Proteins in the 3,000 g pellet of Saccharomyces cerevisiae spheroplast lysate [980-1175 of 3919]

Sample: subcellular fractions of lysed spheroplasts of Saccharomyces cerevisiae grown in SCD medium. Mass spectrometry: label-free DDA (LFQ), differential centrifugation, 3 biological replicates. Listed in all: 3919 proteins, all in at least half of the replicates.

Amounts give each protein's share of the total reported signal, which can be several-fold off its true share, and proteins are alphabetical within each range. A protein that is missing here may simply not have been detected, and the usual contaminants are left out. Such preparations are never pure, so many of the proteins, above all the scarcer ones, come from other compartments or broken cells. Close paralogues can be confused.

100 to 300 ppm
Gene	Usual location
ABF1	nucleus
ADE6	cytoplasm
ADP1	endoplasmic reticulum
AGE2	cytoplasm and Golgi
AHA1	cytoplasm
AIM17	mitochondrion
AIM36	mitochondrion
AIM41	mitochondrion
ALG11	endoplasmic reticulum
ALG2	endoplasmic reticulum
ARH1	mitochondrion
ARP2	cytoplasm and cytoskeleton
ARP9	nucleus
ARX1	cytoplasm and nucleus
ATG27	cytoplasmic vesicle membrane and Golgi
AVT1	vacuole
BBC1	cytoplasm and cytoskeleton
BCY1	cytoplasm and nucleus
BOL3	mitochondrion
BOS1	Golgi and endoplasmic reticulum
BRE5	
CCT3	cytoplasm
CCT4	cytoplasm
CCT7	cytoplasm
CCT8	cytoplasm
CHC1	cytoplasmic vesicle membrane and membrane
CKA2	
CLC1	cytoplasmic vesicle membrane and membrane
CMC2	mitochondrion
COQ8	mitochondrion
CSR1	cytoplasm and microsome
CUE4	cytoplasm and endoplasmic reticulum
DBR1	nucleus and cytoplasm
DCW1	cell membrane
DEF1	cytoplasm and nucleus
DIC1	mitochondrion
EDC3	cytoplasm and p-body
EMP70	endosome membrane and vacuole
ERG24	membrane
ERG29	endoplasmic reticulum
ERJ5	endoplasmic reticulum
ERV1	mitochondrion
ESS1	cytoplasm and nucleus
EUG1	endoplasmic reticulum
FMP10	mitochondrion
FMP30	mitochondrion
FRA1	cytoplasm
FUI1	membrane
FUN12	cytoplasm
GAS3	secreted and cell wall
GLN4	
GNP1	mitochondrion
GPA1	cell membrane and endosome membrane
HCR1	cytoplasm
HEM13	cytoplasm
HOC1	Golgi
HSP82	cytoplasm
HXT7/HXT6	membrane
IFM1	mitochondrion
ILM1	endoplasmic reticulum
IMG2	mitochondrion
ISW1	nucleus
KTR1	Golgi
LAC1	endoplasmic reticulum
LCB3	endoplasmic reticulum
LNP1	endoplasmic reticulum
LRG1	cytoplasm and bud
LSM3	nucleus and nucleolus
MAM3	vacuole
MCD4	endoplasmic reticulum and Golgi
MCK1	
MDM20	cytoplasm
MES1	cytoplasm
MHR1	nucleus and mitochondrion
MIC12	mitochondrion
MKC7	cell membrane
MNN1	Golgi
MNN2	Golgi
MNS1	endoplasmic reticulum
MRH4	mitochondrion
MRP17	mitochondrion
MRPL10	mitochondrion
MRPL16	mitochondrion
MRPL24	mitochondrion
MRPL25	mitochondrion
MRPL6	mitochondrion
MRX12	mitochondrion
MSC3	cell membrane
MSD1	mitochondrion
MSW1	mitochondrion
MYO2	bud neck and bud tip
MYO5	cytoplasm and cytoskeleton
NEW1	cytoplasm and nucleus
NHP6B	nucleus and chromosome
NOP12	nucleus and nucleolus
NOP13	nucleus and nucleolus
NOP15	cytoplasm and nucleus
NRP1	chromosome and nucleus
NUG1	nucleus
NUP120	nucleus and nuclear pore complex
NUP192	nucleus and nuclear pore complex
NUP82	nucleus and nuclear pore complex
NUP84	nucleus and nuclear pore complex
NVJ2	endoplasmic reticulum and nucleus
ORM1	endoplasmic reticulum
ORM2	endoplasmic reticulum
OSM1	mitochondrion
PAA1	cytoplasm
PAN5	
PBR1	endoplasmic reticulum
PCS60	peroxisome
PEX11	peroxisome
PIS1	microsome membrane and endoplasmic reticulum
PMI40	cytoplasm
PMR1	Golgi
PNC1	cytoplasm and nucleus
POS5	mitochondrion
PPZ1	
PRD1	cytoplasm
PRE5	cytoplasm and nucleus
PUF3	mitochondrion and cytoplasm
PUF4	
PUF6	bud tip and nucleus
PYP1	cytoplasm and nucleus
RLF2	nucleus
RML2	mitochondrion
RPA49	nucleus and nucleolus
RPB2	nucleus
RPN7	nucleus
RPO21	nucleus
RPT5	cytoplasm and nucleus
RRB1	nucleus
RRF1	mitochondrion
RSC2	nucleus
RSC8	nucleus
RSC9	nucleus
RSM27	mitochondrion
RSP5	cytoplasm and nucleus
RSR1	cell membrane
SAC6	
SAM35	mitochondrion
SCW4	secreted and cell wall
SDH7	mitochondrion
SEC12	endoplasmic reticulum and Golgi
SEC14	Golgi and cytoplasm
SEC18	cytoplasm
SEC21	cytoplasm and Golgi
SEC27	cytoplasm and Golgi
SEC31	cytoplasmic vesicle and copii-coated vesicle membrane
SED4	endoplasmic reticulum and Golgi
SFH1	nucleus
SGT2	cytoplasm
SLY1	cytoplasm and membrane
SMT3	
SNC2	endomembrane system
SPC1	endoplasmic reticulum
SPC110	nucleus and cytoplasm
SPT16	nucleus and chromosome
SRC1	nucleus
SSP120	
SSQ1	mitochondrion
TDA3	cytoplasm and late endosome
THR1	
TIF4632	cytoplasm
TMA46	cytoplasm
TPA1	nucleus
TRX2	cytoplasm and Golgi
TUM1	mitochondrion and cytoplasm
UBC7	endoplasmic reticulum
URA3	
URA5	
URA7	
UTH1	mitochondrion and secreted
UTP13	nucleus and nucleolus
UTP15	nucleus and nucleolus
UTP5	nucleus and nucleolus
VAC7	vacuole
VBA4	vacuole
VCX1	vacuole
VMA8	vacuole
YCK3	cell membrane and nucleus
YCR043C	
YDL157C	mitochondrion
YER156C	
YGL041W-A	mitochondrion
YIM1	lipid droplet and mitochondrion
YJU3	lipid droplet and cytoplasm
YKT6	cell membrane
YLR419W	cytoplasm
YMC2	mitochondrion
YML020W	
YMR099C	
YOR020W-A	mitochondrion
YPR1	cytoplasm
YPR114W	endoplasmic reticulum
YPT6	cell membrane